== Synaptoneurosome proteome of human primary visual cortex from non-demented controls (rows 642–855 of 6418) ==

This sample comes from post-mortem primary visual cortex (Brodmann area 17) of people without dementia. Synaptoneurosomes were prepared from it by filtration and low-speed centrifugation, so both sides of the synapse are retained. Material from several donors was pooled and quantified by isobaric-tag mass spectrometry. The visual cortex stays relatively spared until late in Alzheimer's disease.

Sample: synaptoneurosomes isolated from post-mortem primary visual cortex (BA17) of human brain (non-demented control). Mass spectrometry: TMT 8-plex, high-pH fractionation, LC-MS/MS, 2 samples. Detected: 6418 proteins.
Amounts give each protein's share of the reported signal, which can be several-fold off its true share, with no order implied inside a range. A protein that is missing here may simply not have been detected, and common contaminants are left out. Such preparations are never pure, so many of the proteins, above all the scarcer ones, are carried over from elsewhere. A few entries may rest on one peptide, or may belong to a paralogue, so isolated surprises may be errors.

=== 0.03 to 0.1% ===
* Actin-binding LIM protein 2 (ABLIM2)
* Actin-related protein 2 (ACTR2)
* Afadin (AFDN)
* Arf-GAP with GTPase, ANK repeat and PH domain-containing protein 2 (AGAP2)
* Acylglycerol kinase, mitochondrial (AGK)
* Adenylate kinase isoenzyme 5 (AK5)
* Aldo-keto reductase family 1 member A1 (AKR1A1)
* Aldehyde dehydrogenase 1A1 (ALDH1A1)
* Rabankyrin-5 (ANKFY1)
* Annexin A7 (ANXA7)
* Rho GTPase-activating protein 35 (ARHGAP35)
* Rho GTPase-activating protein 5 (ARHGAP5)
* Rho guanine nucleotide exchange factor 7 (ARHGEF7)
* Actin-related protein 2/3 complex subunit 1A (ARPC1A)
* ATP synthase F(0) complex subunit e, mitochondrial (ATP5ME)
* ATP synthase F(0) complex subunit g, mitochondrial (ATP5MG)
* C2 domain-containing protein 5 (C2CD5)
* Calcium-dependent secretion activator 2 (CADPS2)
* Calcium/calmodulin-dependent protein kinase kinase 2 (CAMKK2)
* F-actin-capping protein subunit alpha-2 (CAPZA2)
* Carnosine synthase 1 (CARNS1)
* CD81 antigen (CD81)
* Hsp90 co-chaperone Cdc37 (CDC37)
* Cell cycle exit and neuronal differentiation protein 1 (CEND1)
* Chloride intracellular channel protein 4 (CLIC4)
* CAP-Gly domain-containing linker protein 1 (CLIP1)
* CB1 cannabinoid receptor-interacting protein 1 (CNRIP1)
* COP9 signalosome complex subunit 4 (COPS4)
* Cytochrome c oxidase subunit 2 (COX2)
* Cytochrome c oxidase subunit 5B, mitochondrial (COX5B)
* Cytochrome c oxidase subunit 6C (COX6C)
* Quinone oxidoreductase (CRYZ)
* Exportin-2 (CSE1L)
* C-terminal-binding protein 1 (CTBP1)
* Cullin-3 (CUL3)
* CYFIP-related Rac1 interactor B (CYRIB)
* Disks large-associated protein 1 (DLGAP1)
* DnaJ homolog subfamily B member 2 (DNAJB2)
* Cytoplasmic dynein 1 light intermediate chain 2 (DYNC1LI2)
* Elongation factor 1-alpha 2 (EEF1A2)
* Elongation factor 1-gamma (EEF1G)
* Eukaryotic translation initiation factor 3 subunit A (EIF3A)
* Eukaryotic translation initiation factor 4 gamma 1 (EIF4G1)
* Ermin (ERMN)
* Electron transfer flavoprotein subunit beta (ETFB)
* Exocyst complex component 5 (EXOC5)
* Exocyst complex component 7 (EXOC7)
* Fatty acid-binding protein, heart (FABP3)
* Oxaloacetate tautomerase FAHD1, mitochondrial (FAHD1)
* Fructosamine-3-kinase (FN3K)
* Glucose-6-phosphate 1-dehydrogenase (G6PD)
* Gamma-aminobutyric acid type B receptor subunit 2 (GABBR2)
* Glutamate receptor 3 (GRIA3)
* Glycogen synthase kinase-3 beta (GSK3B)
* Glutathione S-transferase Mu 2 (GSTM2)
* Hyaluronan and proteoglycan link protein 2 (HAPLN2)
* Hepatic and glial cell adhesion molecule (HEPACAM)
* Heterogeneous nuclear ribonucleoproteins A2/B1 (HNRNPA2B1)
* Heterogeneous nuclear ribonucleoprotein K (HNRNPK)
* Hypoxanthine-guanine phosphoribosyltransferase (HPRT1)
* Inverted formin-2 (INF2)
* Sickle tail protein homolog (KIAA1217)
* Kinesin-like protein KIF2A (KIF2A)
* Lethal(2) giant larvae protein homolog 1 (LLGL1)
* Lymphocyte antigen 6H (LY6H)
* Methylcrotonoyl-CoA carboxylase beta chain, mitochondrial (MCCC2)
* [F-actin]-monooxygenase MICAL3 (MICAL3)
* Misshapen-like kinase 1 (MINK1)
* Myelin-associated oligodendrocyte basic protein (MOBP)
* Mitochondrial carrier homolog 1 (MTCH1)
* Serine/threonine-protein kinase mTOR (MTOR)
* Myosin regulatory light chain 12A (MYL12A/MYL12B)
* Unconventional myosin-VI (MYO6)
* Asparagine--tRNA ligase, cytoplasmic (NARS1)
* Nucleolin (NCL)
* Cytochrome c oxidase subunit NDUFA4 (NDUFA4)
* Neurexin-3 (NRXN3)
* Neurotrimin (NTM)
* Nuclear migration protein nudC (NUDC)
* Protein O-GlcNAcase (OGA)
* Oxysterol-binding protein 1 (OSBP)
* Ubiquitin thioesterase OTUB1 (OTUB1)
* Polyadenylate-binding protein 1 (PABPC1)
* Bifunctional phosphoribosylaminoimidazole carboxylase/phosphoribosylaminoimidazole succinocarboxamide synthetase (PAICS)
* Protein disulfide-isomerase A4 (PDIA4)
* Pyridoxal kinase (PDXK)
* Phosphoinositide 3-kinase regulatory subunit 4 (PIK3R4)
* Peptidyl-prolyl cis-trans isomerase NIMA-interacting 1 (PIN1)
* Phosphatidylinositol 5-phosphate 4-kinase type-2 alpha (PIP4K2A)
* Phosphatidylinositol 4-phosphate 5-kinase type-1 gamma (PIP5K1C)
* Phosphatidylinositol transfer protein alpha isoform (PITPNA)
* Inorganic pyrophosphatase (PPA1)
* Peptidyl-prolyl cis-trans isomerase B (PPIB)
* Protein phosphatase 1H (PPM1H)
* Protein phosphatase 1 regulatory subunit 7 (PPP1R7)
* Neurabin-1 (PPP1R9A)
* Serine/threonine-protein phosphatase 2A catalytic subunit alpha isoform (PPP2CA)
* Serine/threonine-protein phosphatase 5 (PPP5C)
* Prolyl endopeptidase (PREP)
* Prolyl endopeptidase-like (PREPL)
* Glucosidase 2 subunit beta (PRKCSH)
* Proline-rich transmembrane protein 2 (PRRT2)
* Peroxiredoxin-like 2A (PRXL2A)
* 26S proteasome regulatory subunit 4 (PSMC1)
* 26S proteasome non-ATPase regulatory subunit 2 (PSMD2)
* Prostaglandin E synthase 2 (PTGES2)
* Large ribosomal subunit protein uL3 (RPL3)
* Large ribosomal subunit protein uL4 (RPL4)
* Dolichyl-diphosphooligosaccharide--protein glycosyltransferase subunit 1 (RPN1)
* Small ribosomal subunit protein uS3 (RPS3)
* Sacsin (SACS)
* Protein SCAI (SCAI)
* Endophilin-B2 (SH3GLB2)
* Signal-induced proliferation-associated 1-like protein 1 (SIPA1L1)
* Superkiller complex protein 3 (SKIC3)
* Choline transporter-like protein 1 (SLC44A1)
* Choline transporter-like protein 2 (SLC44A2)
* Sodium/calcium exchanger 1 (SLC8A1)
* Gamma-synuclein (SNCG)
* Staphylococcal nuclease domain-containing protein 1 (SND1)
* Sorbin and SH3 domain-containing protein 2 (SORBS2)
* Syntaxin-binding protein 3 (STXBP3)
* Synaptotagmin-12 (SYT12)
* Synaptotagmin-2 (SYT2)
* Transforming acidic coiled-coil-containing protein 1 (TACC1)
* Tumor protein D52 (TPD52)
* Tubulin polymerization-promoting protein family member 3 (TPPP3/TPPP2)
* Ubiquitin carboxyl-terminal hydrolase 5 (USP5)
* Vesicle-associated membrane protein 2 (VAMP2)
* Vesicle-associated membrane protein-associated protein A (VAPA)
* Valine--tRNA ligase (VARS1)
* WD repeat-containing protein 44 (WDR44)
* 14-3-3 protein beta/alpha (YWHAB)

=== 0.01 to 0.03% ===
* 3-ketoacyl-CoA thiolase, mitochondrial (ACAA2)
* Very long-chain specific acyl-CoA dehydrogenase, mitochondrial (ACADVL)
* Disintegrin and metalloproteinase domain-containing protein 23 (ADAM23)
* AP-1 complex subunit gamma-1 (AP1G1)
* Acylamino-acid-releasing enzyme (APEH)
* Adipocyte plasma membrane-associated protein (APMAP)
* Brefeldin A-inhibited guanine nucleotide-exchange protein 3 (ARFGEF3)
* cDNA FLJ58659, highly similar to Homo sapiens pre-B-cell leukemia transcription factor interacting protein 1 (PBXIP1), mRNA (B4E0K4)
* Basigin (BSG)
* Calcium/calmodulin-dependent protein kinase type IV (CAMK4)
* Cyclin-dependent kinase 5 (CDK5)
* Centrosomal protein of 170 kDa (CEP170)
* CDGSH iron-sulfur domain-containing protein 1 (CISD1)
* CLIP-associating protein 1 (CLASP1)
* Clathrin light chain A (CLTA)
* Clusterin (CLU)
* Cullin-2 (CUL2)
* Cytochrome c1, heme protein, mitochondrial (CYC1)
* Ubiquitin carboxyl-terminal hydrolase CYLD (CYLD)
* Serine/threonine-protein kinase DCLK2 (DCLK2)
* DmX-like protein 1 (DMXL1)
* EF-hand domain-containing protein D2 (EFHD2)
* Eukaryotic translation initiation factor 4B (EIF4B)
* Ephrin type-A receptor 4 (EPHA4)
* Glutamate decarboxylase 2 (GAD2)
* Cyclin-G-associated kinase (GAK)
* Glutathione peroxidase 1 (GPX1)
* Isocitrate dehydrogenase [NADP] cytoplasmic (IDH1)
* IQ motif and SEC7 domain-containing protein 2 (IQSEC2)
* Integrin alpha-V (ITGAV)
* UPF0606 protein KIAA1549L (KIAA1549L)
* Kinesin light chain 2 (KLC2)
* LanC-like protein 2 (LANCL2)
* LIM and SH3 domain protein 1 (LASP1)
* LIM and calponin homology domains-containing protein 1 (LIMCH1)
* Volume-regulated anion channel subunit LRRC8A (LRRC8A)
* Leukotriene A-4 hydrolase (LTA4H)
* Membrane-associated guanylate kinase, WW and PDZ domain-containing protein 2 (MAGI2)
* Microtubule-associated protein RP/EB family member 3 (MAPRE3)
* Neuronal calcium sensor 1 (NCS1)
* NADH dehydrogenase [ubiquinone] 1 beta subcomplex subunit 6 (NDUFB6)
* NADH dehydrogenase [ubiquinone] iron-sulfur protein 8, mitochondrial (NDUFS8)
* Cysteine desulfurase (NFS1)
* Protein NipSnap homolog 1 (NIPSNAP1)
* Neuronal pentraxin-1 (NPTX1)
* Protocadherin-1 (PCDH1)
* Protocadherin-9 (PCDH9)
* Astrocytic phosphoprotein PEA-15 (PEA15)
* Presequence protease, mitochondrial (PITRM1)
* Neurabin-2 (PPP1R9B)
* Major prion protein (PRNP)
* Proteasome subunit alpha type-6 (PSMA6)
* Proteasome subunit alpha type-7 (PSMA7)
* Tyrosine-protein phosphatase non-receptor type 11 (PTPN11)
* Transcriptional activator protein Pur-alpha (PURA)
* Ras-related protein Rab-11B (RAB11B/RAB11A)
* Ras-related protein Rab-5C (RAB5C)
* Small ribosomal subunit protein RACK1 (RACK1)
* Ras-related protein Ral-A (RALA)
* GTP-binding nuclear protein Ran (RAN)
* Ras-related protein Rap-2b (RAP2B)
* Rap guanine nucleotide exchange factor 2 (RAPGEF2)
* Rho-related GTP-binding protein RhoB (RHOB)
* Rho-related GTP-binding protein RhoG (RHOG)
* Ribosome maturation protein SBDS (SBDS)
* Secretory carrier-associated membrane protein 5 (SCAMP5)
* Sodium-dependent neutral amino acid transporter SLC6A17 (SLC6A17)
* Syntaphilin (SNPH)
* Sorting nexin-30 (SNX30)
* Sorting nexin-6 (SNX6)
* Sorcin (SRI)
* Syntaxin-binding protein 5 (STXBP5)
* Succinate--CoA ligase [ADP/GDP-forming] subunit alpha, mitochondrial (SUCLG1)
* Tubulin-specific chaperone D (TBCD)
* Mitochondrial import inner membrane translocase subunit TIM44 (TIMM44)
* Tenascin (TNC)
* Tubulin alpha-1B chain (TUBA1B)
* (E3-independent) E2 ubiquitin-conjugating enzyme (UBE2O)
* WD repeat-containing protein 47 (WDR47)
* Serine/threonine-protein kinase WNK2 (WNK2)
* Exportin-1 (XPO1)